Vacuolar ATPase assembly protein VMA22 (Vma22) in Mus musculus

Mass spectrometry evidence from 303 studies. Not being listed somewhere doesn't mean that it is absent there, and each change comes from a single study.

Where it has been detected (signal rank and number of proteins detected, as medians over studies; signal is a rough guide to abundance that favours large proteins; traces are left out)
late 2-cell embryo | no. 320 of 5200 (2 studies, 280 to 360)
late 1-cell embryo | no. 320 of 5200 (2 studies, 310 to 340)
MII oocytes | no. 320 of 5200 (3 studies, 320 to 1000)
pancreatic cancer cells | no. 600 of 7100 (1 study)
oocytes and preimplantation embryos | no. 390 of 2600 (1 study)
Hepa 1-6 cells | no. 740 of 7800 (1 study)
MIN6 cells | no. 830 of 8300 (1 study)
metaphase II oocytes | no. 380 of 1600 (1 study)
full-grown oocytes | no. 580 of 3200 (2 studies, 540 to 610)
1-cell embryo | no. 460 of 2000 (2 studies, 370 to 560)
oocytes | no. 560 of 2800 (6 studies, 130 to 1900)
4-cell embryo | no. 530 of 1700 (4 studies, 360 to 890)
8-cell embryo | no. 570 of 1900 (4 studies, 510 to 1200)
morula | no. 790 of 3300 (3 studies, 720 to 820)
2-cell embryo | no. 620 of 1800 (2 studies, 390 to 860)
mast cells | no. 1200 of 6600 (1 study)
Hoxb8-derived macrophages | no. 1100 of 5100 (2 studies, 1000 to 1200)
intestinal crypts | no. 1100 of 4100 (1 study)
BMA3.1A7 cells | no. 1300 of 5500 (1 study)
J774A.1 cells | no. 1400 of 5900 (1 study)
immortalized bone marrow-derived macrophages | no. 1300 of 4400 (5 studies, 810 to 2100)
mini-oocytes | no. 1500 of 6000 (1 study)
BV-2 cells | no. 1400 of 4300 (4 studies, 1300 to 2100)
CGR8 cells | no. 1700 of 6000 (1 study)
RAW264.7 cells | no. 1600 of 5100 (4 studies, 1100 to 1900)
activated B cells | no. 2000 of 7800 (2 studies, 1900 to 2100)
spinal cord stem cell cultures | no. 2000 of 7700 (1 study)
bone marrow-derived macrophages | no. 1800 of 5100 (11 studies, middle half 1600 to 2000)
bone marrow-derived macrophages (Mus musculus with Mycobacterium avium) | no. 1200 of 2100 (1 study)
hematopoietic progenitor cells | no. 2000 of 6600 (1 study)
osteoclasts | no. 1500 of 3400 (1 study)
peritoneal macrophages | no. 2100 of 6800 (1 study)
spermatocytes | no. 2100 of 7000 (1 study)
retina | no. 1800 of 4500 (9 studies, middle half 1600 to 2200)
cultured microglia | no. 2300 of 7000 (1 study)
embryo | no. 2000 of 5400 (2 studies, 420 to 3600)
microglia | no. 2200 of 6300 (7 studies, 690 to 4200)
pancreas | no. 2400 of 7400 (2 studies, 2100 to 2600)
activated T cells | no. 1300 of 2300 (1 study)
CD8+ T cells | no. 2300 of 6700 (12 studies, middle half 1700 to 3100)
alveolar macrophages | no. 1800 of 4000 (1 study)
pancreatic cancer organoids | no. 2100 of 5100 (1 study)
MutuDC cells | no. 2300 of 6400 (1 study)
bone marrow-derived dendritic cells (Mus musculus with Murine coronavirus) | no. 1500 of 2600 (1 study)
renal proximal tubule cells | no. 1300 of 2000 (1 study)
cytotoxic T cells | no. 2400 of 6600 (5 studies, 1900 to 2900)
GT1-7 cells | no. 1800 of 3700 (1 study)
splenic red pulp macrophages | no. 2400 of 6400 (1 study)
bone marrow-derived dendritic cells | no. 1600 of 2900 (2 studies, 1600 to 1700)
liver-recruited macrophages | no. 2000 of 4600 (1 study)
immortalized macrophages | no. 1800 of 3400 (2 studies, 1300 to 2300)
blood progenitor cells | no. 2800 of 8300 (1 study)
blastocyst | no. 2000 of 4300 (4 studies, 980 to 2800)
lung fibroblasts | no. 2600 of 7100 (1 study)
leukemia stem cells | no. 2400 of 6100 (2 studies, 1500 to 3400)
testis | no. 2600 of 7200 (5 studies, 2300 to 2900)
round spermatids | no. 2500 of 6100 (2 studies, 2300 to 2600)
astrocytes | no. 2600 of 6800 (2 studies, 990 to 4300)
dentate gyrus | no. 2200 of 4700 (1 study)
primary myoblasts | no. 2500 of 6000 (1 study)
mIMCD-3 cells | no. 2300 of 5100 (2 studies, 2300 to 2400)
pluripotent stem cells | no. 2800 of 7000 (1 study)
Hoxb8 progenitor cells | no. 2300 of 4800 (1 study)
IMG microglial cells | no. 2900 of 7700 (2 studies, 2600 to 3200)
embryonic stem cells | no. 2400 of 5000 (23 studies, middle half 1900 to 3000)
Ba/F3 cells | no. 2200 of 4300 (2 studies, 1500 to 3000)
Paneth cells (Mus musculus with Salmonella enterica) | no. 2300 of 4600 (1 study)
CD4+ T cells | no. 2900 of 7100 (6 studies, 1900 to 3900)
liver sinusoidal endothelial cells | no. 2800 of 6500 (1 study)
hepatocytes | no. 2800 of 6600 (3 studies, 1600 to 3700)
dentate gyrus granule cell layer | no. 2100 of 3700 (1 study)
skeletal muscle | no. 3100 of 7500 (2 studies, 2300 to 3800)
Paneth cells | no. 2400 of 4600 (1 study)
lung tumor | no. 2400 of 4400 (1 study)
RAW264.7 cells (Mus musculus with Streptococcus suis) | no. 1900 of 2800 (1 study)
C2C12 myotubes | no. 2700 of 5300 (2 studies, 2500 to 2800)
B16 cells | no. 2700 of 5600 (1 study)
Th2 cells | no. 3100 of 7200 (2 studies, 2800 to 3400)
germinal vesicle oocytes | no. 2300 of 3800 (2 studies, 400 to 4100)
Hoxb8-derived neutrophils | no. 2300 of 3900 (1 study)
γδT17 cells | no. 2900 of 6100 (1 study)
cortical neurons | no. 3100 of 6500 (4 studies, 2500 to 3600)
B16-F10 cells | no. 3300 of 7400 (1 study)
preCFU-E bone marrow progenitors | no. 2600 of 4400 (1 study)
pancreatic islets | no. 3000 of 5900 (3 studies, 2100 to 3200)
primary hepatocytes | no. 2800 of 4900 (2 studies, 2200 to 3300)
T cells | no. 3200 of 6800 (2 studies, 2800 to 3600)
lymph node T cells | no. 3300 of 7000 (1 study)
spinal cord macrophages | no. 3700 of 8400 (1 study)
Y1 cells | no. 2400 of 3400 (1 study)
neuroblastoma tumor | no. 3700 of 8200 (2 studies, 3500 to 4000)
colon epithelium (Mus musculus with Citrobacter rodentium) | no. 3300 of 6300 (1 study)
hepatoma cells | no. 3900 of 8600 (1 study)
induced regulatory T cells | no. 2600 of 3800 (1 study)
B cells | no. 3400 of 6800 (2 studies, 2700 to 4100)
thymus | no. 3700 of 7900 (2 studies, 3600 to 3800)
colon (Mus musculus with Citrobacter rodentium) | no. 2900 of 4700 (1 study)
peritoneal exudate cells | no. 2900 of 4700 (1 study)
AML cells | no. 3100 of 5600 (1 study)
spleen B cells | no. 3200 of 5900 (2 studies, 3200 to 3300)
spermatogonia | no. 3600 of 7300 (1 study)
spleen | no. 3800 of 8200 (6 studies, 2400 to 5200)
preMegE bone marrow progenitors | no. 2700 of 4200 (1 study)
bone marrow monocytes | no. 2700 of 4100 (1 study)
neural retina | no. 3400 of 6200 (2 studies, 3300 to 3400)
heart | no. 2700 of 4100 (2 studies, 2200 to 3300)
bone marrow inflammatory monocytes | no. 3500 of 6700 (1 study)
embryonic cerebral cortex | no. 3400 of 6200 (2 studies, 3000 to 3700)
liver | no. 3400 of 6000 (29 studies, middle half 3000 to 3900)
glomeruli | no. 4300 of 9700 (1 study)
intestine | no. 3900 of 7800 (2 studies, 3200 to 4600)
cerebellum | no. 3400 of 6000 (5 studies, 2500 to 4500)
embryonic fibroblasts | no. 3700 of 6800 (13 studies, middle half 3300 to 3800)
preosteoclasts | no. 3300 of 5600 (1 study)
brain endothelial cells | no. 3300 of 5500 (1 study)
colon | no. 4200 of 8800 (3 studies, 4000 to 4800)
blood myeloid cells | no. 3500 of 6000 (1 study)
soleus muscle | no. 3200 of 4800 (1 study)
neocortex | no. 3300 of 5100 (1 study)
hypothalamus | no. 3900 of 7100 (3 studies, 3800 to 4700)
spinal cord neural stem cells | no. 3400 of 5400 (1 study)
gonadal white adipocytes | no. 4100 of 7600 (1 study)
marginal zone B cells | no. 3300 of 4900 (1 study)
adipose tissue | no. 3800 of 6500 (1 study)
splenic marginal zone B cells | no. 3300 of 4900 (1 study)
E0771 cells | no. 3600 of 6000 (1 study)
somites | no. 4100 of 7500 (1 study)
subcutaneous adipose tissue | no. 3800 of 6200 (2 studies, 2600 to 4900)
MEF cells | no. 3400 of 5100 (1 study)
hippocampus | no. 3900 of 6600 (5 studies, 3300 to 5300)
kidney tubules | no. 3900 of 6600 (1 study)
activated splenocytes | no. 3400 of 5000 (1 study)
posterior presomitic mesoderm | no. 4200 of 7400 (1 study)
cerebral cortex | no. 4000 of 6700 (2 studies, 3600 to 4300)
ovary | no. 4300 of 7900 (1 study)
bone marrow | no. 3900 of 6200 (3 studies, 1700 to 4200)
head | no. 3800 of 5800 (1 study)
pancreatic epithelial cells | no. 3700 of 5400 (1 study)
visceral adipose tissue | no. 4700 of 8700 (1 study)
kidney | no. 4200 of 6800 (7 studies, 1200 to 6700)
fibroblasts | no. 4000 of 6400 (2 studies, 3100 to 5000)
anterior presomitic mesoderm | no. 4400 of 7500 (1 study)
cortex | no. 4200 of 6700 (1 study)
small cell lung cancer cells | no. 3900 of 5700 (1 study)
NIH-3T3 cells | no. 3900 of 5700 (3 studies, 1900 to 4200)
glomerulus | no. 4200 of 6300 (3 studies, 2200 to 4200)
femur | no. 4200 of 6200 (1 study)
pelvis | no. 4100 of 6100 (1 study)
brown adipose tissue | no. 4400 of 7000 (2 studies, 4100 to 4800)
ML-1 cells | no. 4500 of 7000 (1 study)
intestinal epithelial cells | no. 4700 of 7300 (1 study)
brain | no. 4800 of 7600 (10 studies, middle half 4200 to 5100)
forearm bone | no. 4400 of 6400 (1 study)
gonadal adipose tissue | no. 4400 of 6400 (1 study)
striatum | no. 5200 of 8800 (1 study)
lung | no. 5000 of 7900 (7 studies, 1200 to 6100)
thalamus | no. 5300 of 8800 (1 study)
colon epithelial cells | no. 4700 of 6800 (3 studies, 2300 to 4800)
stomach | no. 5100 of 8000 (2 studies, 5000 to 5200)
hippocampal neurons | no. 5300 of 8000 (1 study)
forebrain | no. 5200 of 7600 (1 study)

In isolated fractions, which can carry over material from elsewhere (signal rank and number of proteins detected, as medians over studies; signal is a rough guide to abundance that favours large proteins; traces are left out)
embryonic stem cells, chromatin | no. 680 of 7900 (1 study)
bone marrow, cytoplasm | no. 1900 of 7300 (1 study)
bone marrow, membranes | no. 2200 of 8500 (1 study)

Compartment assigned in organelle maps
endoplasmic reticulum | cortical neurons, primary neurons
endoplasmic reticulum and golgi apparatus | E14TG2a cells

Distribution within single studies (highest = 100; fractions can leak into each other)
metaphase II oocytes 100, 1-cell embryo 99, germinal vesicle oocytes 99, 2-cell embryo 86, down to blastocyst 28
liver 100, kidney 48, brain 21
late 2-cell embryo 100, MII oocytes 82, late 1-cell embryo 77, 4-cell embryo 66, down to blastocyst 19
fractions of neural stem cells: cytosol 100, whole 84, nucleus 46

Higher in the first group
LPS + IL-4 stimulation vs naive, in primary B cells from mouse lymph nodes, activated in culture: 1.7-fold (n=3)
activated vs naive, in primary B cells from mouse lymph nodes: 2.3-fold (n=3)
LPS and IL-4 (24 h) vs naive, in CD19+ B cells sorted from lymph nodes of adult C57BL/6 mice: 1.9-fold (n=3)
anti-CD40 + IL-4 (40 h) vs naive, in B cells purified from lymph nodes of adult C57BL/6 mice: 1.6-fold (n=3)
anti-IgM (40 h) vs naive, in B cells purified from lymph nodes of adult C57BL/6 mice: 1.6-fold (n=3)
anti-IgM + anti-CD40 (40 h) vs naive, in B cells purified from lymph nodes of adult C57BL/6 mice: 1.8-fold (n=3)
anti-IgM + anti-CD40 + IL-4 (40 h) vs naive, in B cells purified from lymph nodes of adult C57BL/6 mice: 1.8-fold (n=3)
anti-IgM + IL-4 (40 h) vs naive, in B cells purified from lymph nodes of adult C57BL/6 mice: 1.6-fold (n=3)
FOXO inhibitor vs none, both under mTOR inhibitor for 5 days, in single pre-implantation mouse embryos: 1.6-fold (n=4)
sorafenib vs DMSO, in C2C12 mouse myotubes: 1.5-fold (n=3)
CD3/CD28 activation for 48 h vs non-stimulated, empty vector, in primary CD4+ T cells from mice transduced with an empty vector: 1.5-fold (n=4)
wild-type Citrobacter rodentium infection vs uninfected, in intestinal epithelial cells isolated from the colon of mice: 1.4-fold (n=2)
hepatocyte-specific Atg7 knockout vs control, in cytoplasmic fraction of livers from 3-month-old C57BL/6 mice: 1.7-fold
hepatocyte Atg7 knockout with p62 T352A vs control, in cytoplasmic fraction of livers from 3-month-old C57BL/6 mice: 1.7-fold
IL-4 and IL-33 vs untreated, in cultured primary mouse mast cells: 1.7-fold (n=4)
IgE, IL-4 and IL-33 vs untreated, in cultured primary mouse mast cells: 1.5-fold (n=4)
osmotic stress (sucrose 450 mosm/L, 24 h) vs control medium, both mock transfected, in mouse embryonic fibroblast (MEF) cells: 1.8-fold (n=5)
osmotic stress (sucrose 450 mosm/L, 24 h) vs control medium, both Bpgm knockdown, in mouse embryonic fibroblast (MEF) cells: 1.9-fold (n=5)
24 h activation with anti-CD3/CD28 vs resting, young mice, in naive CD4+ T cells purified from spleens of mice: 2.3-fold (n=3)
postnatal day 15 vs day 10, in oocytes isolated from mouse ovaries: 2.5-fold (n=6)
postnatal day 21 vs day 15, in oocytes isolated from mouse ovaries: 1.7-fold (n=6)
beta-cell Vps41 knockout vs floxed control, in pancreatic islets of female mice: 1.9-fold (n=3)
zygotene vs leptotene spermatocytes, in sorted male germ cells from mouse testis: 1.8-fold (n=3)

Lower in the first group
blastocyst vs full-grown oocyte, in blastocysts from C57BL/6J female x PWK/PhJ male mice, cultured in vitro from 8-cell embryos vs full-grown oocytes of C57BL/6J female mice: 14-fold (n=2)
4 weeks vs 1 week of age, in brain of C57BL/6J mice: 1.6-fold (n=9)
high-fat diet vs normal chow diet, in interscapular brown adipose tissue of mice: 1.4-fold (n=4)
72 h of epiblast-like cell induction vs untreated, in mouse embryonic stem cells (E14TG2a) differentiated towards epiblast-like cells: 1.9-fold (n=4)
serum/LIF steady state vs 2iL ground state, in mouse E14Tg2a embryonic stem cells: 1.6-fold (n=3)
4 weeks vs 1 week of age, in kidney of C57BL/6J mice: 1.6-fold (n=10)
4F mini-oocytes (day 21) vs in vivo fully grown oocytes, in oocyte-like cells (mini-oocytes) induced in culture from mouse embryonic stem cells vs fully grown oocytes collected from ovaries of mice: 3.7-fold (n=3)
8F mini-oocytes (day 21) vs in vivo fully grown oocytes, in oocyte-like cells (mini-oocytes) induced in culture from mouse embryonic stem cells vs fully grown oocytes collected from ovaries of mice: 4.9-fold (n=3)
valinomycin vs vehicle, in mouse NIH-3T3 fibroblasts: 1.7-fold (n=3)
24 h 2D culture of primary hepatocytes vs whole liver, in primary hepatocytes isolated from liver of adult male C57BL/6NTac mice and 2D-cultured vs liver of adult male C57BL/6NTac mice: 1.7-fold (n=8)

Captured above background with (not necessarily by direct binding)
HDAC1-FLAG pull-down vs control pull-down, in anti-FLAG pull-downs from mouse embryonic fibroblasts: quantified only in HDAC1-FLAG (n=4)

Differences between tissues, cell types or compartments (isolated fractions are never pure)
liver vs brain, in Mus musculus: 4.8-fold higher (n=2)
nucleus vs whole cell input, in mouse neural stem cells: 1.8-fold lower (n=4)
nucleus vs cytosol, in mouse neural stem cells: 2-fold lower (n=4)

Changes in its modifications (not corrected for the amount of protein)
S100 phosphorylation (Q8VE99): JAK2 V617F vs wild-type JAK2, both untreated, in mouse Ba/F3 pro-B cells expressing JAK2: quantified only in V617F untreated (n=4)